**Galectin-1 (Lgals1) in Mus musculus (entries 1 to 204 of 613)**

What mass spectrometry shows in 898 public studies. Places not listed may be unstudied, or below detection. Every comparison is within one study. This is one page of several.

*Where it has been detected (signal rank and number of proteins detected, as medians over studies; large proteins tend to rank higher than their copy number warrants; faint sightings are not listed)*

  calvarial osteoblasts [rank 3 of 4800 (1 study)]
  orthotopic ovarian tumor [rank 2 of 930 (1 study)]
  3T3-L1 adipocytes [rank 4 of 3000 (1 study)]
  C2C12 myotubes [rank 6 of 3700 (4 studies, 2 to 74)]
  lung adenocarcinoma cells [rank 11 of 5500 (1 study)]
  mast cells [rank 14 of 6600 (1 study)]
  MPC3 cells [rank 9 of 2500 (1 study)]
  TtT/GF cells [rank 8 of 2000 (1 study)]
  cancer-associated fibroblasts [rank 14 of 5500 (1 study)]
  iKras PDAC cells [rank 14 of 5100 (1 study)]
  Hepa 1-6 cells [rank 16 of 6100 (2 studies, 6 to 25)]
  Hoxb8-derived macrophages [rank 18 of 5100 (2 studies, 15 to 21)]
  bone marrow-derived macrophages (Mus musculus with Mycobacterium avium) [rank 12 of 2100 (1 study)]
  epididymal white adipose tissue [rank 18 of 4800 (5 studies, 6 to 260)]
  CT26 cells [rank 12 of 2100 (1 study)]
  gonadal white adipocytes [rank 23 of 7600 (1 study)]
  C2C12 cells [rank 19 of 4900 (3 studies, 6 to 44)]
  GT1-7 cells [rank 17 of 3700 (1 study)]
  embryonic fibroblasts [rank 21 of 4800 (26 studies, middle half 14 to 51)]
  γδT17 cells [rank 25 of 6100 (1 study)]
  cytotoxic T cells [rank 26 of 6600 (5 studies, 25 to 47)]
  primary myoblasts [rank 23 of 5000 (2 studies, 12 to 34)]
  peritoneal mast cells [rank 23 of 4700 (1 study)]
  pancreatic cancer cells [rank 29 of 7100 (1 study)]
  pericytes [rank 25 of 5000 (1 study)]
  macrophages [rank 28 of 5500 (2 studies, 26 to 30)]
  NIH-3T3 cells [rank 24 of 4100 (10 studies, middle half 21 to 30)]
  bone marrow inflammatory monocytes [rank 32 of 6700 (1 study)]
  BV-2 cells [rank 31 of 6000 (5 studies, 24 to 410)]
  NCU10K cells [rank 24 of 3600 (1 study)]
  AML cells [rank 31 of 5600 (1 study)]
  Renca cells [rank 13 of 920 (1 study)]
  IMG microglial cells [rank 38 of 7700 (2 studies, 33 to 44)]
  B16-F10 cells [rank 38 of 7400 (1 study)]
  lung fibroblasts [rank 38 of 7100 (1 study)]
  subcutaneous white adipose tissue [rank 36 of 6100 (3 studies, 13 to 280)]
  adipose tissue [rank 39 of 6500 (1 study)]
  natural killer cells [rank 33 of 4600 (2 studies, 13 to 53)]
  ML-1 cells [rank 41 of 7000 (1 study)]
  Neuro-2a cells [rank 39 of 5200 (4 studies, 21 to 56)]
  skin fibroblasts [rank 40 of 5400 (1 study)]
  blood basophils [rank 34 of 3700 (1 study)]
  renal proximal tubule cells [rank 26 of 2000 (1 study)]
  hematopoietic progenitor cells [rank 47 of 6600 (1 study)]
  fibroblasts [rank 46 of 6400 (2 studies, 46 to 47)]
  granulosa cells [rank 33 of 3200 (1 study)]
  cortical projection neurons [rank 24 of 1400 (1 study)]
  AML12 cells [rank 41 of 4100 (3 studies, 10 to 180)]
  cochlea [rank 24 of 1300 (1 study)]
  kidney medullary cells [rank 46 of 4200 (1 study)]
  gonadal white adipose tissue [rank 23 of 1000 (1 study)]
  cardiac outflow tract [rank 58 of 6200 (1 study)]
  pancreatic ductal adenocarcinoma xenograft (Homo sapiens with Mus musculus) [rank 40 of 2800 (1 study)]
  reprogrammed hepatocytes [rank 47 of 3800 (1 study)]
  immortalized bone marrow-derived macrophages [rank 53 of 4400 (5 studies, 49 to 250)]
  forearm bone [rank 65 of 6400 (1 study)]
  preosteoclasts [rank 61 of 5600 (1 study)]
  C2C12 myoblasts [rank 34 of 1700 (1 study)]
  thoracic aorta [rank 74 of 7900 (1 study)]
  muscle stem cells [rank 64 of 5900 (2 studies, 17 to 110)]
  peripheral nerve [rank 46 of 2900 (1 study)]
  bone marrow-derived macrophages [rank 51 of 3600 (13 studies, middle half 22 to 72)]
  LLC cells [rank 64 of 5500 (1 study)]
  activated T cells [rank 42 of 2300 (1 study)]
  hepatoma cells [rank 83 of 8600 (1 study)]
  pelvis [rank 72 of 6100 (1 study)]
  muscle satellite cells [rank 48 of 2700 (1 study)]
  ovary [rank 78 of 6900 (2 studies, 46 to 110)]
  small cell lung cancer cells [rank 71 of 5700 (1 study)]
  RIL-175 cells [rank 41 of 1900 (1 study)]
  spinal cord neural stem cells [rank 70 of 5400 (1 study)]
  Pfa1 cells [rank 62 of 4100 (1 study)]
  cortical astrocytes [rank 60 of 3900 (2 studies, 53 to 68)]
  sciatic nerve [rank 76 of 5500 (6 studies, 47 to 440)]
  liver sinusoidal endothelial cells [rank 87 of 6500 (1 study)]
  alveolar macrophages [rank 72 of 4000 (1 study)]
  liver-recruited macrophages [rank 78 of 4600 (1 study)]
  cultured microglia [rank 97 of 7000 (1 study)]
  Pfa1 embryonic fibroblasts [rank 53 of 1900 (1 study)]
  calvaria [rank 82 of 4600 (1 study)]
  visceral adipose tissue [rank 97 of 6300 (2 studies, 85 to 110)]
  middle cerebral artery [rank 41 of 1100 (1 study)]
  mammary xenograft tumor (Homo sapiens with Mus musculus) [rank 110 of 8100 (1 study)]
  embryo head [rank 110 of 7400 (1 study)]
  MutuDC cells [rank 110 of 6400 (1 study)]
  activated splenocytes [rank 99 of 5000 (1 study)]
  pancreatic cancer organoids [rank 100 of 5100 (1 study)]
  spleen T cells [rank 81 of 3300 (1 study)]
  lymph node fibroblastic reticular cells [rank 76 of 2800 (1 study)]
  thymus [rank 130 of 7800 (3 studies, 49 to 390)]
  tenocytes [rank 120 of 6200 (1 study)]
  aorta [rank 80 of 2800 (6 studies, 18 to 190)]
  femur [rank 93 of 3700 (2 studies, 67 to 120)]
  lineage-negative bone marrow cells [rank 97 of 4000 (1 study)]
  rectus femoris muscle [rank 83 of 2700 (1 study)]
  back skin dermis [rank 70 of 1900 (1 study)]
  quadriceps muscle [rank 90 of 3100 (3 studies, 85 to 290)]
  blood progenitor cells [rank 150 of 8300 (1 study)]
  CD4+ T cells [rank 130 of 6100 (9 studies, middle half 120 to 280)]
  Y1 cells [rank 98 of 3400 (1 study)]
  cecum [rank 110 of 4200 (1 study)]
  pancreatic epithelial cells [rank 130 of 5400 (1 study)]
  MEF cells [rank 130 of 5100 (1 study)]
  small mesenteric artery [rank 58 of 1100 (1 study)]
  spinal cord macrophages [rank 160 of 8400 (1 study)]
  E0771 cells [rank 140 of 6000 (1 study)]
  skin [rank 93 of 2600 (4 studies, 33 to 290)]
  ear dermis [rank 81 of 2000 (1 study)]
  mIMCD-3 cells [rank 130 of 5100 (2 studies, 120 to 140)]
  bone marrow monocytes [rank 120 of 4100 (1 study)]
  MC3T3 cells [rank 42 of 480 (1 study)]
  prostate [rank 110 of 3100 (2 studies, 85 to 130)]
  subcutaneous adipose tissue [rank 150 of 6200 (2 studies, 140 to 160)]
  gastrocnemius muscle [rank 94 of 2300 (8 studies, middle half 83 to 140)]
  RAW264.7 cells (Mus musculus with Streptococcus suis) [rank 110 of 2800 (1 study)]
  colon [rank 120 of 3300 (12 studies, middle half 98 to 220)]
  CD8+ T cells [rank 160 of 6500 (15 studies, middle half 82 to 640)]
  stomach [rank 180 of 7700 (3 studies, 27 to 820)]
  N9 microglia [rank 160 of 6300 (1 study)]
  dorsal root ganglion [rank 180 of 7900 (3 studies, 84 to 390)]
  Hoxb8 progenitor cells [rank 150 of 4800 (1 study)]
  T-cell blasts [rank 150 of 4100 (1 study)]
  forepaw [rank 140 of 3500 (1 study)]
  LM3 cells [rank 170 of 5800 (1 study)]
  Ba/F3 cells [rank 160 of 4900 (3 studies, 63 to 400)]
  diaphragm [rank 180 of 6100 (1 study)]
  EpH4 cells [rank 100 of 1800 (1 study)]
  bone marrow-derived dendritic cells [rank 130 of 2900 (2 studies, 86 to 180)]
  RAW264.7 cells [rank 150 of 3800 (6 studies, 61 to 200)]
  splenic CD4+ T cells [rank 100 of 1700 (1 study)]
  BMA3.1A7 cells [rank 200 of 5500 (1 study)]
  splenic red pulp macrophages [rank 220 of 6400 (1 study)]
  gonadal adipose tissue [rank 220 of 6400 (1 study)]
  aortic root [rank 140 of 2400 (1 study)]
  mammary tumor cells [rank 150 of 2800 (2 studies, 6 to 290)]
  B16 cells [rank 210 of 5600 (1 study)]
  colon (Mus musculus with Citrobacter rodentium) [rank 200 of 4700 (1 study)]
  carotid artery [rank 50 of 300 (1 study)]
  spleen [rank 230 of 6100 (13 studies, middle half 170 to 580)]
  CGR8 cells [rank 230 of 6000 (1 study)]
  cortico-hippocampal neurons [rank 190 of 3800 (1 study)]
  back skin [rank 180 of 3600 (1 study)]
  tendon [rank 150 of 2300 (3 studies, 140 to 190)]
  brown adipose tissue [rank 190 of 3800 (12 studies, middle half 160 to 330)]
  preMegE bone marrow progenitors [rank 200 of 4200 (1 study)]
  soleus muscle [rank 190 of 3500 (8 studies, middle half 140 to 220)]
  J774A.1 cells [rank 180 of 3200 (2 studies, 90 to 260)]
  bone marrow [rank 160 of 2600 (5 studies, 110 to 2800)]
  fetal liver HSPCs [rank 200 of 3800 (1 study)]
  bone marrow-derived dendritic cells (Mus musculus with Murine coronavirus) [rank 170 of 2600 (1 study)]
  aortic arch [rank 140 of 1700 (3 studies, 66 to 160)]
  KPK cells [rank 200 of 3700 (1 study)]
  blastocyst [rank 220 of 4300 (4 studies, 75 to 3800)]
  NSC-34 cells [rank 270 of 6300 (1 study)]
  testis [rank 250 of 4800 (10 studies, middle half 150 to 390)]
  nucleus pulposus [rank 240 of 4300 (1 study)]
  extensor digitorum longus muscle [rank 210 of 3400 (2 studies, 120 to 300)]
  skeletal muscle [rank 200 of 3000 (18 studies, middle half 120 to 300)]
  osteoclasts [rank 210 of 3400 (1 study)]
  muscle [rank 220 of 3500 (3 studies, 160 to 480)]
  neuroblastoma tumor [rank 340 of 8200 (2 studies, 240 to 440)]
  pulmonary artery smooth muscle cells [rank 180 of 2200 (1 study)]
  neural progenitor cells [rank 260 of 4600 (2 studies, 18 to 500)]
  ascites [rank 150 of 1500 (2 studies, 120 to 170)]
  sublingual gland [rank 240 of 3900 (1 study)]
  paw skin [rank 330 of 6900 (2 studies, 310 to 350)]
  Hoxb8-FL cells [rank 210 of 2600 (1 study)]
  left ventricle [rank 280 of 4700 (6 studies, 240 to 510)]
  lung [rank 300 of 5000 (21 studies, middle half 200 to 520)]
  peritoneal macrophages [rank 350 of 6800 (1 study)]
  leukemia stem cells [rank 330 of 6100 (2 studies, 100 to 560)]
  peritoneal exudate cells [rank 300 of 4700 (1 study)]
  lens fiber cells [rank 210 of 2300 (1 study)]
  muscle-tendon junction [rank 260 of 3400 (1 study)]
  heart [rank 260 of 3400 (38 studies, middle half 200 to 490)]
  preCFU-E bone marrow progenitors [rank 300 of 4400 (1 study)]
  induced regulatory T cells [rank 280 of 3800 (1 study)]
  Hoxb8-derived neutrophils [rank 300 of 3900 (1 study)]
  lung tumor-derived cells [rank 200 of 1800 (1 study)]
  tibialis anterior muscle [rank 210 of 1900 (4 studies, 99 to 230)]
  periodontal ligament [rank 110 of 500 (1 study)]
  right ventricle [rank 350 of 4800 (4 studies, 220 to 470)]
  pluripotent stem cells [rank 420 of 7000 (1 study)]
  pancreas [rank 360 of 4800 (4 studies, 320 to 370)]
  LSK hematopoietic stem and progenitor cells [rank 200 of 1500 (1 study)]
  KP-1 cells [rank 320 of 3600 (1 study)]
  spinal cord [rank 310 of 3300 (5 studies, 230 to 1300)]
  T cells [rank 390 of 5100 (4 studies, 23 to 750)]
  brain endothelial cells [rank 390 of 4900 (4 studies, 66 to 410)]
  humerus [rank 88 of 240 (1 study)]
  circle of Willis [rank 360 of 4000 (1 study)]
  intestine [rank 440 of 6000 (4 studies, 33 to 720)]
  monocytic MDSCs [rank 250 of 1900 (1 study)]
  cortical cultures (Mus musculus with Human alphaherpesvirus 1) [rank 380 of 4100 (1 study)]
  heart left ventricle [rank 300 of 2500 (8 studies, middle half 260 to 700)]
  flexor digitorum brevis muscle [rank 240 of 1700 (1 study)]
  immortalized macrophages [rank 360 of 3400 (2 studies, 280 to 430)]
  intestinal juice [rank 120 of 360 (1 study)]
  triceps brachii muscle [rank 290 of 2000 (1 study)]
  bone marrow pro/pre-B cells [rank 430 of 4200 (1 study)]
  CLU177 cells [rank 430 of 4100 (1 study)]
  primary neurons [rank 210 of 900 (1 study)]
  spinal cord stem cell cultures [rank 500 of 4900 (1 study)]
  superior mesenteric artery [rank 350 of 2400 (1 study)]